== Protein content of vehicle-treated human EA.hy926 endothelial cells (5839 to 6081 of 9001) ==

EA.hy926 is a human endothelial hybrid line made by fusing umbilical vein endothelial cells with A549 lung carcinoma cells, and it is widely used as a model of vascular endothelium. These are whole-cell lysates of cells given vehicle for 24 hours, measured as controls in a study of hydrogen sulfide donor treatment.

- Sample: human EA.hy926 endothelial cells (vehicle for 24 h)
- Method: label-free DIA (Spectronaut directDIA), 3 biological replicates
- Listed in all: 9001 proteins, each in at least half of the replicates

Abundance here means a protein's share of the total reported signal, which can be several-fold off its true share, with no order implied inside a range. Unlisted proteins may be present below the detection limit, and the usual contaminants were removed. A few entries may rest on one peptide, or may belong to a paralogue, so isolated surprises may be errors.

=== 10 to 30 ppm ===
Symbol,Protein id,Protein name
ABHD14A-ACY1,A0A1B0GW23,N-acyl-aliphatic-L-amino acid amidohydrolase
ACAT2,Q9BWD1,"Acetyl-CoA acetyltransferase, cytosolic"
ACOX3,O15254,Peroxisomal acyl-coenzyme A oxidase 3
ACVR1,Q04771,Activin receptor type-1
ALG3,Q92685,"Dol-P-Man:Man(5)GlcNAc(2)-PP-Dol alpha-1,3-mannosyltransferase"
ANKRD11,Q6UB99,Ankyrin repeat domain-containing protein 11
ANKRD13A,Q8IZ07,Ankyrin repeat domain-containing protein 13A
ANKZF1,Q9H8Y5,tRNA endonuclease ANKZF1
ARL5A,Q9Y689,ADP-ribosylation factor-like protein 5A
ARMH3,Q5T2E6,Armadillo-like helical domain-containing protein 3
ATG4A,Q8WYN0,Cysteine protease ATG4A
AVL9,Q8NBF6,Late secretory pathway protein AVL9 homolog
B3GAT3,O94766,Galactosylgalactosylxylosylprotein 3-beta-glucuronosyltransferase 3
B3KQX0,B3KQX0,"cDNA FLJ33228 fis, clone ASTRO2001122, highly similar to Zinc finger protein 64, isoforms 1 and 2"
B7Z854,B7Z854,"cDNA FLJ61649, highly similar to Homo sapiens estrogen receptor binding protein (ERBP), mRNA"
B8XCX8,B8XCX8,EPC1/ASXL2b fusion protein
BAK1,Q16611,Bcl-2 homologous antagonist/killer
BARD1,Q99728,BRCA1-associated RING domain protein 1
BMP6,P22004,Bone morphogenetic protein 6
C19orf47,Q8N9M1,Uncharacterized protein C19orf47
CACTIN,Q8WUQ7,Splicing factor Cactin
CAMK4,Q16566,Calcium/calmodulin-dependent protein kinase type IV
CCDC88A,Q3V6T2,Girdin
CCDC97,Q96F63,Coiled-coil domain-containing protein 97
CD33,P20138,Myeloid cell surface antigen CD33
CDC25B,P30305,M-phase inducer phosphatase 2
CEACAM1,P13688,Cell adhesion molecule CEACAM1
CHCHD1,Q96BP2,Small ribosomal subunit protein mS37
CHML,P26374,Rab proteins geranylgeranyltransferase component A 2
CLIC3,O95833,Chloride intracellular channel protein 3
CNNM4,Q6P4Q7,Metal transporter CNNM4
CNOT6L,Q96LI5,CCR4-NOT transcription complex subunit 6-like
COA1,Q9GZY4,Cytochrome c oxidase assembly factor 1 homolog
COL6A1,P12109,Collagen alpha-1(VI) chain
CRIP1,P50238,Cysteine-rich protein 1
DCAKD,Q8WVC6,Dephospho-CoA kinase domain-containing protein
DGUOK,Q16854,"Deoxyguanosine kinase, mitochondrial"
DHRSX,Q8N5I4,Polyprenol dehydrogenase
DUS2,Q9NX74,tRNA-dihydrouridine(20) synthase [NAD(P)+]-like
ELF1,P32519,ETS-related transcription factor Elf-1
ELOVL5,Q9NYP7,Very long chain fatty acid elongase 5
EVI5,O60447,Ecotropic viral integration site 5 protein homolog
FAM168B,A1KXE4,Myelin-associated neurite-outgrowth inhibitor
FAM234A,Q9H0X4,Protein FAM234A
FPGT,O14772,Fucose-1-phosphate guanylyltransferase
FURIN,P09958,Furin
GALNT10,Q86SR1,Polypeptide N-acetylgalactosaminyltransferase 10
GCSH,P23434,"Glycine cleavage system H protein, mitochondrial"
GET1,O00258,Guided entry of tail-anchored proteins factor 1
GNG12,Q9UBI6,Guanine nucleotide-binding protein G(I)/G(S)/G(O) subunit gamma-12
GPATCH8,Q9UKJ3,G patch domain-containing protein 8
GPSM1,Q86YR5,G-protein-signaling modulator 1
GRAMD1A,Q96CP6,Protein Aster-A
HDDC2,Q7Z4H3,5'-deoxynucleotidase HDDC2
HIVEP1,P15822,Zinc finger protein 40
HYI,Q5T013,Putative hydroxypyruvate isomerase
ID1,P41134,DNA-binding protein inhibitor ID-1
IFIT1,P09914,Antiviral innate immune response effector IFIT1
IFT22,Q9H7X7,Intraflagellar transport protein 22 homolog
IRS4,O14654,Insulin receptor substrate 4
KAT14,Q9H8E8,Cysteine-rich protein 2-binding protein
KCNMA1,A0A0A0MRC3,Calcium-activated potassium channel subunit alpha-1
KCTD18,Q6PI47,BTB/POZ domain-containing protein KCTD18
KIAA1191,Q96A73,Putative monooxygenase p33MONOX
KIF16B,Q96L93,Kinesin-like protein KIF16B
LRRC14,Q15048,Leucine-rich repeat-containing protein 14
LRRC8E,Q6NSJ5,Volume-regulated anion channel subunit LRRC8E
MAP3K6,O95382,Mitogen-activated protein kinase kinase kinase 6
MASTL,Q96GX5,Serine/threonine-protein kinase greatwall
MB2,Q9HC85,Metastasis related protein
MBOAT2,Q6ZWT7,Membrane-bound glycerophospholipid O-acyltransferase 2
MED13L,Q71F56,Mediator of RNA polymerase II transcription subunit 13-like
MIB1,Q86YT6,E3 ubiquitin-protein ligase MIB1
MTF2,Q9Y483,Metal-response element-binding transcription factor 2
MTUS1,Q9ULD2,Microtubule-associated tumor suppressor 1
PARG,Q86W56,Poly(ADP-ribose) glycohydrolase
PDRG1,Q9NUG6,p53 and DNA damage-regulated protein 1
PI4KB,Q9UBF8,Phosphatidylinositol 4-kinase beta
PNKD,Q8N490,Probable thioesterase PNKD
POLE2,P56282,DNA polymerase epsilon subunit 2
PPCDC,Q96CD2,Phosphopantothenoylcysteine decarboxylase
PRPF18,Q99633,Pre-mRNA-splicing factor 18
R3HDM2,Q9Y2K5,R3H domain-containing protein 2
RABL3,Q5HYI8,Rab-like protein 3
RAC3,P60763,Ras-related C3 botulinum toxin substrate 3
RBM45,Q8IUH3,RNA-binding protein 45
RHOBTB3,O94955,Rho-related BTB domain-containing protein 3
RILPL2,Q969X0,RILP-like protein 2
RLIG1,Q8N999,RNA ligase 1
RNF10,Q8N5U6,E3 ubiquitin-protein ligase RNF10
RPUSD4,Q96CM3,"Pseudouridylate synthase RPUSD4, mitochondrial"
SCAF4,O95104,SR-related and CTD-associated factor 4
SETX,Q7Z333,Probable helicase senataxin
SLC25A19,Q9HC21,Mitochondrial thiamine pyrophosphate carrier
SLC25A52/SLC25A51,Q3SY17,Mitochondrial nicotinamide adenine dinucleotide transporter SLC25A52
SLITRK3,O94933,SLIT and NTRK-like protein 3
SNAPC4,Q5SXM2,snRNA-activating protein complex subunit 4
SPTLC3,Q9NUV7,Serine palmitoyltransferase 3
SPTY2D1,Q68D10,Protein SPT2 homolog
TBC1D9,Q6ZT07,TBC1 domain family member 9
TCF20,Q9UGU0,Transcription factor 20
TDO2,P48775,"Tryptophan 2,3-dioxygenase"
TJP2,Q9UDY2,Tight junction protein 2
TMEM272,A0A5H1ZRT5,Transmembrane protein 272
TNIK,Q9UKE5,TRAF2 and NCK-interacting protein kinase
TP53BP2,Q13625,Apoptosis-stimulating of p53 protein 2
TRAFD1,O14545,TRAF-type zinc finger domain-containing protein 1
TRIM38,O00635,E3 ubiquitin-protein ligase TRIM38
TYW1,Q9NV66,S-adenosyl-L-methionine-dependent tRNA 4-demethylwyosine synthase TYW1
UBR1,Q8IWV7,E3 ubiquitin-protein ligase UBR1
UTP23,Q9BRU9,rRNA-processing protein UTP23 homolog
VANGL1,Q8TAA9,Vang-like protein 1
VGLL4,Q14135,Transcription cofactor vestigial-like protein 4
VPS13A,Q96RL7,Intermembrane lipid transfer protein VPS13A
WIPI1,Q5MNZ9,WD repeat domain phosphoinositide-interacting protein 1
WIPI2,Q9Y4P8,WD repeat domain phosphoinositide-interacting protein 2
ZBTB40,Q9NUA8,Zinc finger and BTB domain-containing protein 40
ZBTB8OS,Q8IWT0,Protein archease
ZFAND6,Q6FIF0,AN1-type zinc finger protein 6

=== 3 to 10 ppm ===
Gene,Accession,Protein name
A0A1W2PQ13,A0A1W2PQ13,UDP-N-acetylglucosamine transporter
ABCA8,O94911,ABC-type organic anion transporter ABCA8
ABHD4,Q8TB40,(Lyso)-N-acylphosphatidylethanolamine lipase
ACTR8,Q9H981,Actin-related protein 8
ADAT1,Q9BUB4,tRNA-specific adenosine deaminase 1
ALAS1,P13196,"5-aminolevulinate synthase, non-specific, mitochondrial"
ALKBH1,Q13686,Nucleic acid dioxygenase ALKBH1
ANKS1A,Q92625,Ankyrin repeat and SAM domain-containing protein 1A
ARHGAP5,Q13017,Rho GTPase-activating protein 5
ARHGEF15,O94989,Rho guanine nucleotide exchange factor 15
ARHGEF40,Q8TER5,Rho guanine nucleotide exchange factor 40
ARRB2,P32121,Beta-arrestin-2
ATP9A,O75110,Probable phospholipid-transporting ATPase IIA
B4DDB5,B4DDB5,Transcription initiation factor IIF subunit alpha
B4DZT6,B4DZT6,"cDNA FLJ54919, highly similar to G2 and S phase expressed protein 1"
BCOR-RARA,E3UVQ2,BCL6 corepressor/retinoic acid receptor alpha fusion protein
CACUL1,Q86Y37,CDK2-associated and cullin domain-containing protein 1
CARS2,Q9HA77,"Probable cysteine--tRNA ligase, mitochondrial"
CCDC25,Q86WR0,Coiled-coil domain-containing protein 25
CCDC80,Q76M96,Coiled-coil domain-containing protein 80
CCDC88C,Q9P219,Protein Daple
CCNDBP1,O95273,Cyclin-D1-binding protein 1
CCP110,O43303,Centriolar coiled-coil protein of 110 kDa
CDC20,Q12834,Cell division cycle protein 20 homolog
CENPX,A8MT69,Centromere protein X
CHSY1,Q86X52,Chondroitin sulfate synthase 1
CKS1B,P61024,Cyclin-dependent kinases regulatory subunit 1
CLMP,Q9H6B4,CXADR-like membrane protein
CYTB,A0A023I7F4,Cytochrome b
DDX19B,Q9UMR2,ATP-dependent RNA helicase DDX19B
DHRS1,Q96LJ7,Dehydrogenase/reductase SDR family member 1
DNAJC16,Q9Y2G8,DnaJ homolog subfamily C member 16
DPF3,Q92784,Zinc finger protein DPF3
EEF2K,O00418,Eukaryotic elongation factor 2 kinase
EIF4E2,O60573,Eukaryotic translation initiation factor 4E type 2
EPC2,Q52LR7,Enhancer of polycomb homolog 2
ERN1,O75460,Serine/threonine-protein kinase/endoribonuclease IRE1
ETNK1,Q9HBU6,Ethanolamine kinase 1
FAM111B,Q6SJ93,Serine protease FAM111B
FAM120C,Q9NX05,Constitutive coactivator of PPAR-gamma-like protein 2
FBXO30,Q8TB52,F-box only protein 30
FLCN,Q8NFG4,Folliculin
GGPS1,O95749,Geranylgeranyl pyrophosphate synthase
GNB1L,Q9BYB4,Guanine nucleotide-binding protein subunit beta-like protein 1
GSTT2/GSTT2B,P0CG29,Glutathione S-transferase theta-2
HAUS1,Q96CS2,HAUS augmin-like complex subunit 1
HAUS8,Q9BT25,HAUS augmin-like complex subunit 8
HEMK2,Q9Y5N5,Methyltransferase HEMK2
IFT46,E9PR06,Intraflagellar transport protein 46 homolog
ITPA,Q9BY32,Inosine triphosphate pyrophosphatase
J3KND1,J3KND1,"cDNA FLJ41463 fis, clone BRSTN2017237"
JADE1,Q6IE81,Protein Jade-1
KBTBD2,Q8IY47,Kelch repeat and BTB domain-containing protein 2
KIF3B,O15066,Kinesin-like protein KIF3B
KLHL7,Q8IXQ5,Kelch-like protein 7
LIN9,Q5TKA1,Protein lin-9 homolog
MAP3K3,Q99759,Mitogen-activated protein kinase kinase kinase 3
MBLAC1,A4D2B0,Metallo-beta-lactamase domain-containing protein 1
MFSD8,A0A286YEV4,Major facilitator superfamily domain containing 8
MKLN1,Q9UL63,Muskelin
MRPL14,Q6P1L8,Large ribosomal subunit protein uL14m
MUC16,Q8WXI7,Mucin-16
MYCBP2,O75592,E3 ubiquitin-protein ligase MYCBP2
NDUFAF1,Q9Y375,"Complex I intermediate-associated protein 30, mitochondrial"
NFXL1,Q6ZNB6,NF-X1-type zinc finger protein NFXL1
NHSL1,H0YDF6,NHS like 1
NUAK1,O60285,NUAK family SNF1-like kinase 1
OAF,Q86UD1,Out at first protein homolog
PAPOLG,Q9BWT3,Poly(A) polymerase gamma
PDCD2L,Q9BRP1,Programmed cell death protein 2-like
PIGB,Q92521,"GPI alpha-1,2-mannosyltransferase 3"
PPT2,A0A024RCX6,Lysosomal thioesterase PPT2
PRDM2,Q13029,PR domain zinc finger protein 2
PREPL,Q4J6C6,Prolyl endopeptidase-like
PRKD1,Q15139,Serine/threonine-protein kinase D1
RAD51C,O43502,DNA repair protein RAD51 homolog 3
RBM23,Q86U06,Probable RNA-binding protein 23
RBSN,Q9H1K0,Rabenosyn-5
RERG,Q96A58,Ras-related and estrogen-regulated growth inhibitor
RFK,Q969G6,Riboflavin kinase
RGS12,O14924,Regulator of G-protein signaling 12
RNF185,Q96GF1,E3 ubiquitin-protein ligase RNF185
RPUSD3,Q6P087,Mitochondrial mRNA pseudouridine synthase RPUSD3
RWDD4,Q6NW29,RWD domain-containing protein 4
SAMD4A,Q9UPU9,Protein Smaug homolog 1
SAMD8,Q96LT4,Sphingomyelin synthase-related protein 1
SCFD2,Q8WU76,Sec1 family domain-containing protein 2
SGMS1,Q86VZ5,Phosphatidylcholine:ceramide cholinephosphotransferase 1
SNX15,Q9NRS6,Sorting nexin-15
SNX33,Q8WV41,Sorting nexin-33
SPATA20,Q8TB22,Spermatogenesis-associated protein 20
SPOP,O43791,Speckle-type POZ protein
SPRYD3,Q8NCJ5,SPRY domain-containing protein 3
SRPX,P78539,Sushi repeat-containing protein SRPX
ST3GAL1,Q11201,"CMP-N-acetylneuraminate-beta-galactosamide-alpha-2,3-sialyltransferase 1"
SUPT7L,O94864,STAGA complex 65 subunit gamma
SYNJ1,O43426,Synaptojanin-1
TAF12,A0A804HLG9,Transcription initiation factor TFIID subunit 12
TAGLN3,Q9UI15,Transgelin-3
TCTN3,Q6NUS6,Tectonic-3
TFPT,P0C1Z6,TCF3 fusion partner
TIMP2,P16035,Metalloproteinase inhibitor 2
TMEM177,Q53S58,Transmembrane protein 177
TPRA1,Q86W33,Transmembrane protein adipocyte-associated 1
TRIM14,Q14142,Tripartite motif-containing protein 14
TRIM6-TRIM34,B2RNG4,TRIM6-TRIM34 readthrough
TRMT61B,Q9BVS5,"tRNA (adenine(58)-N(1))-methyltransferase, mitochondrial"
TSC22D1,Q15714,TSC22 domain family protein 1
TXNRD3,Q86VQ6,Thioredoxin reductase 3
TYW5,A2RUC4,tRNA wybutosine-synthesizing protein 5
ULK1,O75385,Serine/threonine-protein kinase ULK1
ULK3,Q6PHR2,Serine/threonine-protein kinase ULK3
USP1,O94782,Ubiquitin carboxyl-terminal hydrolase 1
USP28,Q96RU2,Ubiquitin carboxyl-terminal hydrolase 28
VKORC1L1,A0A3B3ISV4,vitamin-K-epoxide reductase (warfarin-sensitive)
VPS26C,O14972,Vacuolar protein sorting-associated protein 26C
WDR41,Q9HAD4,WD repeat-containing protein 41
WDR91,A4D1P6,WD repeat-containing protein 91
ZBED1,O96006,E3 SUMO-protein ligase ZBED1
ZC3H12C,Q9C0D7,Probable ribonuclease ZC3H12C
ZC3H7A,Q8IWR0,Zinc finger CCCH domain-containing protein 7A
ZDHHC24,Q6UX98,Probable palmitoyltransferase ZDHHC24
ZFP36L1,Q07352,mRNA decay activator protein ZFP36L1
ZNHIT1,O43257,Zinc finger HIT domain-containing protein 1